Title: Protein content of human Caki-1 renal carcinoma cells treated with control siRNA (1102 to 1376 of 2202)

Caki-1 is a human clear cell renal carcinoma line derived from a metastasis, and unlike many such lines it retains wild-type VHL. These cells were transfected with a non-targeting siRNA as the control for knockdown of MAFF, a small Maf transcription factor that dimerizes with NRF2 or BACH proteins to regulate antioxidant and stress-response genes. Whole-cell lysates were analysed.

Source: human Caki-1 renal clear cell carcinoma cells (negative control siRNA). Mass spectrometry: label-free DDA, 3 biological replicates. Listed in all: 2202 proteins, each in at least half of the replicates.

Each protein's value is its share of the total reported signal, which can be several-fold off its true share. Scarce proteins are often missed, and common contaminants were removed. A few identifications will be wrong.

Gene name	Accession	Protein	Amount (ppm)	Seen in
LMAN2	Q12907	Vesicular integral-membrane protein VIP36	75	2/3
ACTN1	A0A804HK61	Alpha-actinin-1	75	3/3
TAPBP	A2AB90	Tapasin	75	3/3
COPG2	Q9UBF2	Coatomer subunit gamma-2	75	3/3
G3BP2	Q9UN86	Ras GTPase-activating protein-binding protein 2	74	3/3
DNAJB1	P25685	DnaJ homolog subfamily B member 1	74	3/3
RRS1	Q15050	Ribosome biogenesis regulatory protein homolog	74	3/3
POR	A0A9L9PXN4	NADPH--cytochrome P450 reductase	74	2/3
LDHAL6B	Q9BYZ2	L-lactate dehydrogenase A-like 6B	74	2/3
PYCR1	P32322	Pyrroline-5-carboxylate reductase 1, mitochondrial	74	3/3
IGF2BP2	Q9Y6M1	Insulin-like growth factor 2 mRNA-binding protein 2	74	3/3
SRSF11	Q05519	Serine/arginine-rich splicing factor 11	74	3/3
MT-CO2	P00403	Cytochrome c oxidase subunit 2	74	3/3
U3KQV3	U3KQV3	Rho-related GTP-binding protein RhoC	74	3/3
PDCD10	Q9BUL8	Programmed cell death protein 10	73	3/3
TBCE	Q15813	Tubulin-specific chaperone E	73	3/3
STT3A	P46977	Dolichyl-diphosphooligosaccharide--protein glycosyltransferase subunit STT3A	73	2/3
STRBP	Q96SI9	Spermatid perinuclear RNA-binding protein	73	3/3
NSF	B4DH19	Vesicle-fusing ATPase	73	3/3
PSPC1	Q8WXF1	Paraspeckle component 1	73	3/3
HNRNPH2	P55795	Heterogeneous nuclear ribonucleoprotein H2	73	3/3
GLRX5	Q86SX6	Glutaredoxin-related protein 5, mitochondrial	73	3/3
UBA3	Q8TBC4	NEDD8-activating enzyme E1 catalytic subunit	73	3/3
UBQLN4	Q9NRR5	Ubiquilin-4	73	3/3
MYBBP1A	Q9BQG0	Myb-binding protein 1A	73	3/3
CELF1	G5EA30	CUG triplet repeat, RNA binding protein 1, isoform CRA_c	73	3/3
PITPNB	P48739	Phosphatidylinositol transfer protein beta isoform	72	3/3
DLAT	A0A7P0T997	Acetyltransferase component of pyruvate dehydrogenase complex	72	3/3
SH3BGRL	O75368	Adapter SH3BGRL	72	3/3
ATP6V1B1	P15313	V-type proton ATPase subunit B, kidney isoform	71	3/3
PSMB10	P40306	Proteasome subunit beta type-10	71	2/3
GDI1	P31150	Rab GDP dissociation inhibitor alpha	71	3/3
KIF5A	Q12840	Kinesin heavy chain isoform 5A	70	3/3
NUDT5	A6NFX8	Nudix hydrolase 5	70	3/3
DHPS	P49366	Deoxyhypusine synthase	70	3/3
UBE2C	O00762	Ubiquitin-conjugating enzyme E2 C	70	3/3
RIDA	P52758	2-iminobutanoate/2-iminopropanoate deaminase	70	3/3
WDR77	Q9BQA1	Methylosome protein WDR77	70	3/3
STAU1	Q5JW30	Staufen double-stranded RNA binding protein 1	70	3/3
E9PSI1	E9PSI1	Transmembrane 9 superfamily member	70	3/3
TNPO3	Q9Y5L0	Transportin-3	69	3/3
PDHA1	P08559	Pyruvate dehydrogenase E1 component subunit alpha, somatic form, mitochondrial	69	3/3
TOMM22	Q9NS69	Mitochondrial import receptor subunit TOM22 homolog	68	2/3
ARPC1B	O15143	Actin-related protein 2/3 complex subunit 1B	68	3/3
GRB2	P62993	Growth factor receptor-bound protein 2	68	3/3
CTTN	Q14247	Src substrate cortactin	68	3/3
SRP68	Q9UHB9	Signal recognition particle subunit SRP68	68	3/3
TMED9	Q9BVK6	Transmembrane emp24 domain-containing protein 9	68	3/3
NPEPPSL1	A6NEC2	Puromycin-sensitive aminopeptidase-like protein	68	3/3
CWF19L1	Q69YN2	CWF19-like protein 1	67	3/3
RAC2	B1AH80	Rac family small GTPase 2	67	3/3
GNAS	A0A7I2V5R6	GNAS complex locus	67	3/3
ARPC5L	Q9BPX5	Actin-related protein 2/3 complex subunit 5-like protein	67	3/3
ENO2	P09104	Gamma-enolase	67	3/3
ZMPSTE24	O75844	CAAX prenyl protease 1 homolog	67	2/3
RAP1BL	A6NIZ1	Ras-related protein Rap-1b-like protein	67	3/3
FKBP3	Q00688	Peptidyl-prolyl cis-trans isomerase FKBP3	66	3/3
EMG1	Q92979	Ribosomal RNA small subunit methyltransferase NEP1	66	3/3
ANP32CP	O43423	Putative uncharacterized protein ANP32CP	66	3/3
SCFD1	A0A7I2V5I2	Sec1 family domain containing 1	66	3/3
DYNC1I2	Q13409	Cytoplasmic dynein 1 intermediate chain 2	66	3/3
HARS2	P49590	Histidine--tRNA ligase, mitochondrial	65	3/3
IKBIP	Q70UQ0	Inhibitor of nuclear factor kappa-B kinase-interacting protein	65	3/3
GET3	O43681	ATPase GET3	65	3/3
PRRC1	Q96M27	Protein PRRC1	64	3/3
TMX1	Q9H3N1	Thioredoxin-related transmembrane protein 1	64	3/3
SERPINB1	P30740	Leukocyte elastase inhibitor	64	3/3
CD47	Q08722	Leukocyte surface antigen CD47	64	3/3
DIABLO	Q9NR28	Diablo IAP-binding mitochondrial protein	63	3/3
FHL2	Q14192	Four and a half LIM domains protein 2	63	3/3
OCIAD2	Q56VL3	OCIA domain-containing protein 2	63	3/3
H3BN59	H3BN59	RNA helicase	63	3/3
VAMP2	J3QRU4	Vesicle-associated membrane protein 2	63	2/3
A0A087WZB1	A0A087WZB1	NADH-cytochrome b5 reductase 3	63	2/3
EIF3H	O15372	Eukaryotic translation initiation factor 3 subunit H	63	3/3
SLC1A5	Q15758	Neutral amino acid transporter B(0)	63	3/3
SCARB2	A0A1W2PPU6	Scavenger receptor class B member 2	63	2/3
TBCB	Q99426	Tubulin-folding cofactor B	63	3/3
TWF1	Q12792	Twinfilin-1	62	3/3
HSDL2	Q6YN16	Hydroxysteroid dehydrogenase-like protein 2	62	3/3
DDTL	A6NHG4	D-dopachrome decarboxylase-like protein	62	3/3
TARS3	A2RTX5	Threonine--tRNA ligase 2, cytoplasmic	62	3/3
SRI	C9J0K6	Sorcin	62	3/3
MAP2K2	P36507	Dual specificity mitogen-activated protein kinase kinase 2	62	3/3
COL7A1	Q02388	Collagen alpha-1(VII) chain	62	3/3
DYNC1LI1	Q9Y6G9	Cytoplasmic dynein 1 light intermediate chain 1	62	3/3
BZW2	Q9Y6E2	eIF5-mimic protein 1	62	3/3
DLST	P36957	Dihydrolipoyllysine-residue succinyltransferase component of 2-oxoglutarate dehydrogenase complex, mitochondrial	62	3/3
DNAJA2	O60884	DnaJ homolog subfamily A member 2	61	3/3
DCTN1	A0A7P0Z4C3	Dynactin subunit 1	61	3/3
CORO1B	Q9BR76	Coronin-1B	61	3/3
NUMA1	Q14980	Nuclear mitotic apparatus protein 1	61	3/3
TMPO	P42166	Lamina-associated polypeptide 2, isoform alpha	61	3/3
RPS4Y1	P22090	Small ribosomal subunit protein eS4, Y isoform 1	61	2/3
VPS29	F8VXU5	Vacuolar protein sorting-associated protein 29	61	3/3
SEC24A	O95486	Protein transport protein Sec24A	61	3/3
NAE1	Q13564	NEDD8-activating enzyme E1 regulatory subunit	60	3/3
ATP2A3	Q93084	Sarcoplasmic/endoplasmic reticulum calcium ATPase 3	60	2/3
ERH	P84090	Enhancer of rudimentary homolog	60	3/3
FAM114A1	Q8IWE2	Protein NOXP20	60	3/3
ARL3	P36405	ADP-ribosylation factor-like protein 3	60	3/3
VAT1	Q99536	Synaptic vesicle membrane protein VAT-1 homolog	60	3/3
CDCP1	Q9H5V8	CUB domain-containing protein 1	60	3/3
CYRIB	Q9NUQ9	CYFIP-related Rac1 interactor B	60	3/3
WDHD1	O75717	WD repeat and HMG-box DNA-binding protein 1	60	2/3
ABCF1	H0YGW7	ATP binding cassette subfamily F member 1	59	3/3
KPNA6	O60684	Importin subunit alpha-7	59	3/3
NDUFS1	P28331	NADH-ubiquinone oxidoreductase 75 kDa subunit, mitochondrial	59	2/3
IGBP1	P78318	Immunoglobulin-binding protein 1	59	3/3
PPIC	P45877	Peptidyl-prolyl cis-trans isomerase C	59	3/3
BOP1	Q14137	Ribosome biogenesis protein BOP1	59	3/3
MRPL39	C9JG87	Mitochondrial ribosomal protein L39	58	3/3
FAH	P16930	Fumarylacetoacetase	58	3/3
PTGFRN	Q9P2B2	Prostaglandin F2 receptor negative regulator	58	3/3
MAT2B	Q9NZL9	Methionine adenosyltransferase 2 subunit beta	58	3/3
SDF4	A0A5F9UP49	45 kDa calcium-binding protein	58	3/3
LTA4H	P09960	Leukotriene A-4 hydrolase	58	3/3
RPL29	A0A3B3ITT5	60S ribosomal protein L29	58	3/3
MYCBP	Q99417	c-Myc-binding protein	58	3/3
EMC1	H7C5A2	ER membrane protein complex subunit 1	58	2/3
TMED7	Q9Y3B3	Transmembrane emp24 domain-containing protein 7	58	3/3
DAZAP1	K7EQ55	DAZ associated protein 1	58	3/3
EWSR1	C9JGE3	EWS RNA binding protein 1	58	3/3
ADK	A0A5K1VW94	Adenosine kinase	58	3/3
ABCD3	A0A3B3ITW3	ATP binding cassette subfamily D member 3	57	2/3
RANBP2	P49792	E3 SUMO-protein ligase RanBP2	57	3/3
SARNP	P82979	SAP domain-containing ribonucleoprotein	57	3/3
IGF2R	P11717	Cation-independent mannose-6-phosphate receptor	57	3/3
H0YA22	H0YA22	coproporphyrinogen oxidase	57	3/3
DNPEP	Q9ULA0	Aspartyl aminopeptidase	57	3/3
NPLOC4	A0A994J7H4	NPL4 homolog, ubiquitin recognition factor	56	3/3
FIS1	Q9Y3D6	Mitochondrial fission 1 protein	56	3/3
DDX27	Q96GQ7	Probable ATP-dependent RNA helicase DDX27	56	3/3
IDH3A	H0YL72	Isocitrate dehydrogenase	56	3/3
TATDN1	Q6P1N9	Deoxyribonuclease TATDN1	56	3/3
CSTF2T	Q9H0L4	Cleavage stimulation factor subunit 2 tau variant	55	3/3
SON	P18583	Protein SON	55	3/3
SFXN3	A0A8V8TP06	Sidoreflexin	55	3/3
CHMP4B	Q9H444	Charged multivesicular body protein 4b	55	3/3
NUDCD1	Q96RS6	NudC domain-containing protein 1	55	3/3
AASDHPPT	Q9NRN7	L-aminoadipate-semialdehyde dehydrogenase-phosphopantetheinyl transferase	55	3/3
SLC25A6	P12236	ADP/ATP translocase 3	55	3/3
PEPD	P12955	Xaa-Pro dipeptidase	55	3/3
FLNA	P21333	Filamin-A	55	3/3
DNAJC10	A0A7P0TAQ9	DnaJ homolog subfamily C member 10	55	3/3
TYMS	P04818	Thymidylate synthase	55	3/3
PGAM5	Q96HS1	Serine/threonine-protein phosphatase PGAM5, mitochondrial	55	3/3
ZNF326	Q5BKZ1	DBIRD complex subunit ZNF326	55	3/3
DYNLL1	P63167	Dynein light chain 1, cytoplasmic	54	2/3
HCFC1	P51610	Host cell factor 1	54	3/3
ACACA	Q13085	Acetyl-CoA carboxylase 1	54	3/3
S100A16	Q96FQ6	Protein S100-A16	54	3/3
MRPL49	Q13405	Large ribosomal subunit protein mL49	54	3/3
SYAP1	Q96A49	Synapse-associated protein 1	54	3/3
NXN	Q6DKJ4	Nucleoredoxin	53	3/3
PYCR3	A0A0A0MQS1	Pyrroline-5-carboxylate reductase	53	3/3
RTCA	O00442	RNA 3'-terminal phosphate cyclase	53	3/3
UBE2I	B0QYN7	SUMO-conjugating enzyme UBC9	53	2/3
EEF1E1	H0YAL7	Eukaryotic translation elongation factor 1 epsilon 1	53	3/3
GSDME	O60443	Gasdermin-E	53	3/3
CAST	E9PCH5	Calpastatin	53	3/3
TRIP10	Q15642	Cdc42-interacting protein 4	53	3/3
SART1	O43290	U4/U6.U5 tri-snRNP-associated protein 1	53	3/3
PRPSAP1	Q14558	Phosphoribosyl pyrophosphate synthase-associated protein 1	53	3/3
U2AF1	Q01081	Splicing factor U2AF 35 kDa subunit	52	3/3
RAB5C	P51148	Ras-related protein Rab-5C	52	3/3
NCAPG	Q9BPX3	Condensin complex subunit 3	52	3/3
LGALS3	P17931	Galectin-3	52	3/3
NCAPH	Q15003	Condensin complex subunit 2	52	3/3
POLDIP2	Q9Y2S7	Polymerase delta-interacting protein 2	52	3/3
AP2A1	O95782	AP-2 complex subunit alpha-1	52	3/3
NENF	Q9UMX5	Neudesin	52	3/3
PMPCA	Q10713	Mitochondrial-processing peptidase subunit alpha	51	3/3
RAB18	Q9NP72	Ras-related protein Rab-18	51	3/3
SNRPB2	P08579	U2 small nuclear ribonucleoprotein B''	51	3/3
NUP133	Q8WUM0	Nuclear pore complex protein Nup133	51	3/3
GORASP2	Q9H8Y8	Golgi reassembly-stacking protein 2	51	2/3
PSMD9	O00233	26S proteasome non-ATPase regulatory subunit 9	51	3/3
SKP1	P63208	S-phase kinase-associated protein 1	50	3/3
UBE2L5	A0A1B0GUS4	Ubiquitin-conjugating enzyme E2 L5	50	2/3
SHMT1	P34896	Serine hydroxymethyltransferase, cytosolic	50	3/3
MCAM	P43121	Cell surface glycoprotein MUC18	50	3/3
NPC1	O15118	NPC intracellular cholesterol transporter 1	50	2/3
MTREX	P42285	Exosome RNA helicase MTR4	50	3/3
THRAP3	A0A3B3ITZ9	Thyroid hormone receptor associated protein 3	50	3/3
PRKAR1A	P10644	cAMP-dependent protein kinase type I-alpha regulatory subunit	50	3/3
STK25	C9J232	non-specific serine/threonine protein kinase	50	3/3
ARFGAP1	F8W1U7	ADP ribosylation factor GTPase activating protein 1	50	3/3
XPNPEP1	Q9NQW7	Xaa-Pro aminopeptidase 1	50	3/3
ECE1	P42892	Endothelin-converting enzyme 1	49	3/3
PGM2	Q96G03	Phosphopentomutase	49	3/3
PAXX	Q9BUH6	Protein PAXX	49	3/3
SH3GLB1	Q9Y371	Endophilin-B1	49	3/3
METAP2	F8VQZ7	Methionine aminopeptidase 2	49	3/3
HAT1	O14929	Histone acetyltransferase type B catalytic subunit	49	3/3
RRAD	P55042	GTP-binding protein RAD	49	3/3
MAPK1	P28482	Mitogen-activated protein kinase 1	49	3/3
IGF2BP3	O00425	Insulin-like growth factor 2 mRNA-binding protein 3	48	3/3
SCCPDH	Q8NBX0	Saccharopine dehydrogenase-like oxidoreductase	48	3/3
NAPA	M0R0Y2	NSF attachment protein alpha	48	3/3
CLUH	A0A494C0R8	Clustered mitochondria protein homolog	48	3/3
DPP4	A0A7I2V2R5	Dipeptidyl peptidase 4	48	3/3
PAPSS1	O43252	Bifunctional 3'-phosphoadenosine 5'-phosphosulfate synthase 1	48	2/3
LANCL1	O43813	Glutathione S-transferase LANCL1	48	3/3
RBPMS	B4E3T4	HCG2043421, isoform CRA_c	48	3/3
RBM8A	Q9Y5S9	RNA-binding protein 8A	48	3/3
DR1	Q01658	Protein Dr1	48	3/3
HSPBP1	Q9NZL4	Hsp70-binding protein 1	48	3/3
TBL3	Q12788	Transducin beta-like protein 3	48	2/3
RAB1A	P62820	Ras-related protein Rab-1A	48	3/3
VCP	C9JUP7	Transitional endoplasmic reticulum ATPase	48	3/3
PAK1	Q13153	Serine/threonine-protein kinase PAK 1	48	3/3
LETM1	O95202	Mitochondrial proton/calcium exchanger protein	48	3/3
PPP2R2A	P63151	Serine/threonine-protein phosphatase 2A 55 kDa regulatory subunit B alpha isoform	47	3/3
BTF3L4	Q96K17	Transcription factor BTF3 homolog 4	47	3/3
GNPNAT1	Q96EK6	Glucosamine 6-phosphate N-acetyltransferase	47	2/3
PPP3CA	Q08209	Protein phosphatase 3 catalytic subunit alpha	47	3/3
PRPSAP2	O60256	Phosphoribosyl pyrophosphate synthase-associated protein 2	47	3/3
FKBP9	O95302	Peptidyl-prolyl cis-trans isomerase FKBP9	46	3/3
SMCHD1	A0A8I5KRS9	Structural maintenance of chromosomes flexible hinge domain containing 1	46	3/3
FKBP2	P26885	Peptidyl-prolyl cis-trans isomerase FKBP2	46	2/3
OSTF1	Q92882	Osteoclast-stimulating factor 1	46	3/3
GIGYF2	Q6Y7W6	GRB10-interacting GYF protein 2	45	3/3
ME1	P48163	NADP-dependent malic enzyme	45	3/3
SRSF5	Q13243	Serine/arginine-rich splicing factor 5	45	3/3
UBR4	Q5T4S7	E3 ubiquitin-protein ligase UBR4	45	2/3
MACROH2A2	A0A7I2V412	MacroH2A.2 histone	45	3/3
PAK3	O75914	Serine/threonine-protein kinase PAK 3	45	3/3
AFG3L2	A0A8I5KVV1	AFG3 like matrix AAA peptidase subunit 2	45	3/3
CAB39	Q9Y376	Calcium-binding protein 39	44	3/3
CNOT1	A5YKK6	CCR4-NOT transcription complex subunit 1	44	2/3
GNA11	P29992	Guanine nucleotide-binding protein subunit alpha-11	44	3/3
SF3B6	Q9Y3B4	Splicing factor 3B subunit 6	44	3/3
ADAR	A0A3B3IRQ9	Double-stranded RNA-specific adenosine deaminase	44	3/3
VAPA	Q9P0L0	Vesicle-associated membrane protein-associated protein A	44	3/3
ECI1	P42126	Enoyl-CoA delta isomerase 1, mitochondrial	44	3/3
CSNK2B	Q5SRQ6	Casein kinase II subunit beta	44	3/3
SAFB	Q15424	Scaffold attachment factor B1	44	3/3
PICALM	Q13492	Phosphatidylinositol-binding clathrin assembly protein	43	3/3
ISOC1	Q96CN7	Isochorismatase domain-containing protein 1	43	3/3
PARVA	Q9NVD7	Alpha-parvin	43	3/3
TIMM13	Q9Y5L4	Mitochondrial import inner membrane translocase subunit Tim13	43	3/3
BAG6	A0A0G2JL47	Large proline-rich protein BAG6	43	3/3
ACIN1	Q9UKV3	Apoptotic chromatin condensation inducer in the nucleus	43	3/3
FKBP8	Q14318	Peptidyl-prolyl cis-trans isomerase FKBP8	43	3/3
SFN	P31947	14-3-3 protein sigma	43	2/3
GPX4	K7EKX7	Glutathione peroxidase	43	3/3
TBCD	A0A804HLI2	Tubulin-specific chaperone D	43	3/3
ACSL4	O60488	Long-chain-fatty-acid--CoA ligase 4	43	3/3
JAK1	P23458	Tyrosine-protein kinase JAK1	43	3/3
RGPD3	J3KNE0	RANBP2 like and GRIP domain containing 3	43	3/3
RPL3L	Q92901	Ribosomal protein uL3-like	42	2/3
AGPS	O00116	Alkyldihydroxyacetonephosphate synthase, peroxisomal	42	2/3
NFKB2	Q00653	Nuclear factor NF-kappa-B p100 subunit	42	3/3
MRPS23	J3QLR8	Mitochondrial ribosomal protein S23	42	3/3
TFG	A0A6Q8PFC4	Trafficking from ER to golgi regulator	42	3/3
COPS7A	F5GYF7	COP9 signalosome subunit 7A	42	3/3
PSMF1	Q92530	Proteasome inhibitor PI31 subunit	42	3/3
METAP1	P53582	Methionine aminopeptidase 1	42	3/3
PTGR1	Q14914	Prostaglandin reductase 1	42	3/3
PPP5C	P53041	Serine/threonine-protein phosphatase 5	41	3/3
SRP72	O76094	Signal recognition particle subunit SRP72	41	3/3
GRWD1	Q9BQ67	Glutamate-rich WD repeat-containing protein 1	41	3/3
DHCR24	Q15392	Delta(24)-sterol reductase	41	3/3
PPP6C	O00743	Serine/threonine-protein phosphatase 6 catalytic subunit	41	2/3
GALK1	P51570	Galactokinase	41	2/3
CHCHD3	Q9NX63	MICOS complex subunit MIC19	41	3/3
NUP43	Q8NFH3	Nucleoporin Nup43	41	3/3
K7ERI8	K7ERI8	Ras-related protein Rab-5C	41	3/3
MRTO4	Q9UKD2	mRNA turnover protein 4 homolog	41	3/3
MKKS	Q9HB66	Alternative protein MKKS	41	3/3
ARL8B	Q9NVJ2	ADP-ribosylation factor-like protein 8B	41	3/3
PRKAR2A	P13861	cAMP-dependent protein kinase type II-alpha regulatory subunit	41	3/3
RFC2	P35250	Replication factor C subunit 2	41	3/3
HP1BP3	Q5SSJ5	Heterochromatin protein 1-binding protein 3	41	3/3